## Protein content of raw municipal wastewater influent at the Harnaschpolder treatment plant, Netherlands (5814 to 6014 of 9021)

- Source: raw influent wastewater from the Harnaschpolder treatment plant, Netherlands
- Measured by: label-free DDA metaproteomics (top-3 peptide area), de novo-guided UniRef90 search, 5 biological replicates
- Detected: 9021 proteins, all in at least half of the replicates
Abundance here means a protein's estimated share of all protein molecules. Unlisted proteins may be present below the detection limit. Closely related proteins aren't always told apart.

gene_or_accession,name,organism,share (ppm),detected_in
tufA_1,Elongation factor Tu,Clostridium putrefaciens,11,5/5
SAMN05444001_101141,Pyruvate-ferredoxin/flavodoxin oxidoreductase,Parabacteroides chinchillae,11,5/5
UniRef90_UPI00266BC476,ketol-acid reductoisomerase,,11,5/5
A0A1H2G7P8,Isocitrase,,11,4/5
UniRef90_UPI00307FBEA2,NPXTG-anchored protein,,11,5/5
rpsO,Small ribosomal subunit protein uS15,Roseburia faecis,11,5/5
A0A7X4ZNB9,Small ribosomal subunit protein uS15,,11,5/5
G114_07545,PTS system glucose-specific EIICB component,Aeromonas diversa,11,5/5
ptsG,PTS system glucose-specific EIICB component,Aeromonas schubertii,11,5/5
C6X616,RNA-binding protein,,11,5/5
A0A2G2G9W9,Elongation factor G,,11,5/5
AOY20_11970,Aldehyde dehydrogenase,Acinetobacter equi,11,5/5
A0A522SDA3,Nitrate reductase subunit alpha,,11,5/5
fusA,Elongation factor G,Pseudobacteroides cellulosolvens,11,4/5
A0A1U7EBI0,Pyruvate dehydrogenase E1 component subunit alpha,,11,5/5
tsaA,Putative peroxiredoxin,Flavobacterium succinicans,11,5/5
DW150_09300,Cell surface protein,Phocaeicola vulgatus,11,5/5
ompN,Outer membrane pore protein N non-specific,Xenorhabdus bovienii,11,5/5
BWK72_14590,Porin domain-containing protein,Rhodoferax ferrireducens,11,5/5
rplK,50S ribosomal protein L11,Aliarcobacter cryaerophilus,11,4/5
rplK,Large ribosomal subunit protein uL11,Arcobacter cryaerophilus,11,4/5
HMPREF6485_1089,OmpA family protein,Segatella buccae,11,4/5
UniRef90_UPI00289B7017,flagellin,,11,5/5
UniRef90_UPI0020438B38,flagellin,,11,5/5
UniRef90_UPI0019580881,flagellin,,11,5/5
UniRef90_UPI0028EF087C,flagellin,,11,5/5
UniRef90_UPI0026DB9D14,flagellin,,11,5/5
HUK68_17315,Flagellin,Comamonas antarctica,11,5/5
UniRef90_UPI0028E31FB9,flagellin,,11,5/5
P608_25550,Flagellin,Comamonas thiooxydans,11,5/5
UniRef90_UPI000825A0E9,flagellin,,11,5/5
UniRef90_UPI0028EF799D,flagellin,,11,5/5
UniRef90_UPI001E2E4810,flagellin,,11,5/5
HUK68_17290,Flagellin,Comamonas antarctica,11,5/5
BN948_04703,Flagellin,Hydrogenophaga intermedia,11,5/5
DES41_109338,Flagellin,Pseudorhodoferax soli,11,5/5
UniRef90_UPI0005A66F96,flagellin,,11,5/5
UniRef90_UPI0028ED53A9,flagellin,,11,5/5
UniRef90_UPI00242D4218,flagellin,,11,5/5
rplL,Large ribosomal subunit protein bL12,Candidatus Enterocloster excrementigallinarum,11,5/5
FYJ39_10650,Carbohydrate ABC transporter substrate-binding protein,Clostridium porci,11,5/5
SAMN05216375_11115,Phosphoglucomutase,Trichococcus ilyis,11,5/5
CJ668_08745,Cytochrome C,Aliarcobacter cryaerophilus,11,5/5
als,Acetolactate synthase large subunit,Arcobacter ellisii,11,5/5
UniRef90_UPI00262258EF,outer membrane protein transport protein,,11,5/5
UniRef100_UPI00164A944E,major outer membrane protein,,11,5/5
UniRef90_UPI00164A944E,major outer membrane protein,,11,5/5
A0A1Z8NB88,UvrABC system protein A,,11,5/5
A0A416VHI8,Aminotransferase,,11,5/5
fadL,Long-chain fatty acid transport protein,Xenorhabdus bovienii,11,5/5
SAMN02910411_2270,Flagellin,Pseudobutyrivibrio ruminis,11,5/5
rplV,Large ribosomal subunit protein uL22,Carnobacterium maltaromaticum,11,5/5
UniRef90_UPI002612E67D,ferritin,,11,5/5
Bache_1880,Ferritin,Bacteroides helcogenes,11,5/5
rpoB,DNA-directed RNA polymerase subunit beta,Faecalibacterium prausnitzii,11,5/5
R9KZL1,Glyceraldehyde-3-phosphate dehydrogenase,,11,5/5
rpsA,30S ribosomal protein S1,Paralysiella testudinis,11,5/5
dnaK,Chaperone protein DnaK,Faucicola atlantae,11,5/5
A7V019,DUF4988 domain-containing protein,,11,5/5
frdA,Fumarate reductase flavoprotein subunit,Aliarcobacter cryaerophilus,11,5/5
fklB_2,Peptidyl-prolyl cis-trans isomerase,Bacteroides stercoris,11,5/5
UniRef90_UPI000C7BD51F,class II fructose-1 6-bisphosphate aldolase,,11,5/5
MASP2,Mannan-binding lectin serine protease 2,Homo sapiens,10,5/5
SAMN05428957_101287,Dihydrolipoyl dehydrogenase,Oryzisolibacter propanilivorax,10,5/5
UniRef90_UPI0023E35DF7,TAT-dependent nitrous-oxide reductase,,10,5/5
pckA,Phosphoenolpyruvate carboxykinase (ATP),Parabacteroides distasonis,10,5/5
UniRef90_UPI0005D2370F,pyruvate:ferredoxin (flavodoxin) oxidoreductase,,10,5/5
acnB,Aconitate hydratase B,Malaciobacter molluscorum,10,5/5
A0A5C6HLM7,3-phosphoglycerate dehydrogenase,,10,4/5
AACT_2198,Saccharopine dehydrogenase-like protein,Arcobacter acticola,10,5/5
A0A142YHG9,Glutamine synthetase,,10,5/5
cshA,DEAD-box ATP-dependent RNA helicase CshA,Trichococcus ilyis,10,5/5
R5IQS4,Periplasmic binding protein domain-containing protein,,10,5/5
E8Q35_08015,Porin,Aeromonas veronii,10,4/5
UniRef90_UPI000F89A3F8,polyribonucleotide nucleotidyltransferase,,10,5/5
A0A143YG43,Chaperonin GroEL,,10,5/5
groEL,Chaperonin GroEL,Flavihumibacter solisilvae,10,5/5
UniRef90_UPI00211DA447,TAU-2212 Light chain,,10,5/5
UniRef90_UPI001AE8570F,50S ribosomal protein L7/L12,,10,5/5
UniRef100_UPI00082D7243,flagellin,,10,5/5
F7D25_08005,RagB/SusD family nutrient uptake outer membrane protein,Segatella copri,10,5/5
FYJ75_01795,Flagellin,Roseburia porci,10,4/5
LOC101149133,Keratin 14,Gorilla gorilla,10,5/5
UniRef100_UPI001C5E81F3,porin OmpAI,,10,5/5
UniRef100_UPI0021161103,porin OmpAI,,10,5/5
UniRef100_UPI00111984C5,porin OmpAI,,10,5/5
ompAI,Outer membrane protein,Aeromonas salmonicida,10,5/5
A0A1G8BI65,Flagellin,,10,5/5
A0A1C5TDZ8,Flagellin,,10,5/5
GWI30_22505,DNA starvation/stationary phase protection protein,Aeromonas media,10,5/5
SAMN04489707_102427,Outer membrane protein (Porin),Paenacidovorax caeni,10,5/5
PSMA6,Proteasome subunit alpha type-6,Homo sapiens,10,5/5
UniRef90_UPI0011063EC8,flagellin,,10,5/5
LOC125511668,Beta-amylase,Triticum urartu,10,5/5
A0A7L5ZI07,Malate dehydrogenase,,10,5/5
UniRef90_UPI00225E6D2A,methionine adenosyltransferase,,10,5/5
BKM63_07170,Cold-shock DNA-binding protein family,Flavobacterium johnsoniae,10,5/5
nifJ,Pyruvate ferredoxin/flavodoxin oxidoreductase,Prevotella dentalis,10,5/5
UniRef90_UPI002ACD2F9D,Sec-dependent nitrous-oxide reductase,,10,5/5
A0A7S7STE7,Acetyl-coenzyme A synthetase,,10,5/5
carB,Carbamoyl phosphate synthase large chain,Oxalobacter aliiformigenes,10,5/5
carB,Carbamoyl phosphate synthase large chain,Massilia horti,10,5/5
rplM,50S ribosomal protein L13,Arcobacter suis,10,5/5
rplM,Large ribosomal subunit protein uL13,Aliarcobacter butzleri,10,5/5
G2HS06,Large ribosomal subunit protein uL13,,10,5/5
UniRef90_UPI001F1563CB,porin OmpC,,10,5/5
UniRef90_UPI000829774D,phosphopyruvate hydratase,,10,5/5
HBB,Hemoglobin subunit beta,Homo sapiens,10,5/5
SAMN02745977_02414,Glyceraldehyde-3-phosphate dehydrogenase,Brachymonas denitrificans,10,5/5
UniRef100_UPI0021B3AD39,50S ribosomal protein L4,,10,5/5
UniRef100_UPI0021B2597F,50S ribosomal protein L4,,10,5/5
UniRef100_UPI0021B5BFF3,50S ribosomal protein L4,,10,5/5
rplD,Large ribosomal subunit protein uL4,Arcobacter sp. AZ-2023,10,5/5
rplE,Large ribosomal subunit protein uL5,Trichococcus ilyis,10,5/5
tuf,Elongation factor Tu,Leptotrichia buccalis,10,5/5
UniRef90_UPI0025E0017E,RagB/SusD family nutrient uptake outer membrane protein,,10,5/5
UniRef90_UPI0023B13F12,isocitrate lyase,,10,5/5
rplF,Large ribosomal subunit protein uL6,Halarcobacter anaerophilus,10,5/5
gdhA,Glutamate dehydrogenase,Clostridium vincentii,10,5/5
A0A1Q6PWC8,ABC transporter substrate-binding protein,,10,5/5
rpsM,Small ribosomal subunit protein uS13,Myroides odoratimimus,10,5/5
N8NV01,Outer membrane efflux protein BepC,,10,5/5
A0A9E8X6T6,2-iminobutanoate/2-iminopropanoate deaminase,,10,5/5
UniRef90_UPI00293D7D83,superoxide dismutase,,10,5/5
A0A1U7E9Y8,Enolase,,10,5/5
A0A210W6Y7,Catalase,,10,5/5
SUBVAR_04588,NIF system FeS cluster assembly NifU N-terminal domain-containing protein,Subdoligranulum variabile,10,5/5
UniRef90_UPI0007F5119A,porin,,10,4/5
bfr,Bacterioferritin,Acinetobacter johnsonii,10,5/5
UniRef90_UPI001E2A7FD0,TonB-dependent receptor plug domain-containing protein,,10,5/5
UniRef90_UPI0022E1A3E8,NADP-specific glutamate dehydrogenase,,10,5/5
dapD,2 3 4 5-tetrahydropyridine-2 6-dicarboxylate N-succinyltransferase,Moraxella caprae,10,5/5
N9LNE4,Porin domain-containing protein,,10,5/5
A0A3S0SCA3,Carbapenem susceptibility porin CarO,,10,5/5
UniRef100_UPI00047150A9,response regulator transcription factor,,10,5/5
gdhA,Glutamate dehydrogenase,Blautia wexlerae,10,5/5
UniRef90_UPI0012E0C48E,2S Albumin protein,,10,5/5
UniRef90_UPI002D33A947,elongation factor G,,10,5/5
SAMN05421749_102234,nitric oxide dioxygenase,Acinetobacter marinus,10,5/5
UniRef90_UPI001374708D,Genetically encoded calcium indicator NCaMP7 based on mNeonGreen fluorescent protein,,10,5/5
EXN75_10060,TonB-dependent receptor,Segatella hominis,10,5/5
EXN75_04640,TonB-dependent receptor,Segatella hominis,10,5/5
lpdA,Dihydrolipoyl dehydrogenase,Acinetobacter baumannii,10,5/5
gap,Glyceraldehyde-3-phosphate dehydrogenase,Schlesneria paludicola,10,5/5
C6570_16140,Superoxide dismutase,Ottowia oryzae,10,5/5
H0BT00,Cell surface protein,,10,5/5
CJ671_03090,Transporter,Aliarcobacter cryaerophilus,10,5/5
GLUA2,Glutelin type-A 2,Oryza sativa,10,5/5
DMB65_02905,TonB-dependent receptor,Flavobacterium cheongpyeongense,10,5/5
UniRef90_UPI00227BCBB9,NADH peroxidase,,10,4/5
UniRef90_UPI00272FDB19,tryptophan synthase subunit beta,,10,5/5
UniRef90_UPI0026ED69E2,alpha-amylase family glycosyl hydrolase,,10,4/5
pnp,Polyribonucleotide nucleotidyltransferase,Ramlibacter tataouinensis,10,4/5
A0A5C7QWE0,Aldehyde-alcohol dehydrogenase,,10,5/5
pyk,Pyruvate kinase,Arcobacter ellisii,10,5/5
A0A9E0DNZ1,Trigger factor,,10,5/5
A0A975SE33,Pyruvate:ferredoxin (Flavodoxin) oxidoreductase,,10,5/5
A0A943FXE2,Flagellin,,10,5/5
UniRef100_UPI001CE39816,adenylosuccinate synthetase,,10,5/5
A0A1Q5VNF7,Adenylosuccinate synthetase,,10,5/5
purA,Adenylosuccinate synthetase,Aeromonas sobria,10,5/5
UniRef100_UPI000E1FA931,adenylosuccinate synthetase,,10,5/5
UniRef100_UPI000DE595F5,adenylosuccinate synthetase,,10,5/5
UniRef100_UPI001F61BCCD,adenylosuccinate synthetase,,10,5/5
purA2,Adenylosuccinate synthetase,Aeromonas schubertii,10,5/5
UniRef100_UPI001115DBCA,adenylosuccinate synthetase,,10,5/5
UniRef100_UPI00214DAF8E,adenylosuccinate synthetase,,10,5/5
UniRef100_UPI001302301A,adenylosuccinate synthetase,,10,5/5
UniRef100_UPI0010A8564B,adenylosuccinate synthetase,,10,5/5
UniRef100_UPI001F17D33B,adenylosuccinate synthetase,,10,5/5
UniRef100_UPI001CC57758,adenylosuccinate synthetase,,10,5/5
UniRef100_UPI001F1FD1E6,adenylosuccinate synthetase,,10,5/5
UniRef100_UPI001F185CF0,adenylosuccinate synthetase,,10,5/5
UniRef100_UPI002B48C1A8,adenylosuccinate synthetase,,10,5/5
UniRef100_UPI001BCEE3CC,adenylosuccinate synthetase,,10,5/5
UniRef100_UPI001F42342E,adenylosuccinate synthetase,,10,5/5
UniRef100_UPI001F2AAAFD,adenylosuccinate synthetase,,10,5/5
UniRef100_UPI002416E944,adenylosuccinate synthetase,,10,5/5
UniRef100_UPI00195D73A4,adenylosuccinate synthetase,,10,5/5
UniRef100_UPI00224815DC,adenylosuccinate synthetase,,10,5/5
UniRef100_UPI002B48F469,adenylosuccinate synthetase,,10,5/5
UniRef100_UPI002B4814B4,adenylosuccinate synthetase,,10,5/5
LOC101137143,Chymotrypsin like elastase 3A,Gorilla gorilla,10,5/5
guaA,GMP synthase [glutamine-hydrolyzing],Clostridium isatidis,10,5/5
R5MEC8,Xylose isomerase,,10,5/5
SAMN05444396_10795,TonB-linked outer membrane protein SusC/RagA family,Flavobacterium segetis,10,5/5
A0A7X8EQF6,Phosphate acetyltransferase,,10,5/5
A0A1U9JI71,Large ribosomal subunit protein uL22,,10,5/5
sufC,Fe-S cluster assembly ATPase SufC,Aliarcobacter cryaerophilus,9.9,5/5
UniRef90_UPI00232F9311,pyruvate:ferredoxin (flavodoxin) oxidoreductase,,9.9,4/5
A0A7Y3AWX7,F0F1 ATP synthase subunit alpha,,9.9,4/5
UniRef90_UPI002E76D3C3,EF-Tu/IF-2/RF-3 family GTPase,,9.9,5/5
A0A0Q8TIK1,Co-chaperonin GroES,,9.9,3/5
UniRef90_UPI002ACA9DAA,flagellin,,9.9,5/5
A0A3D4Y1X2,Flagellin,,9.9,5/5
UniRef90_UPI001E40B944,ABC transporter substrate-binding protein,,9.9,4/5
petB,Ubiquinol cytochrome c oxidoreductase PetABC cytochrome b subunit,Malaciobacter pacificus,9.9,5/5
rpsG,30S ribosomal protein S7,Arcobacter suis,9.9,5/5
UniRef90_UPI001DF00017,sulfide/dihydroorotate dehydrogenase-like FAD/NAD-binding protein,,9.9,4/5
UniRef100_UPI001F4A9018,triose-phosphate isomerase,,9.9,5/5
UniRef100_UPI0005BCBCE0,triose-phosphate isomerase,,9.9,5/5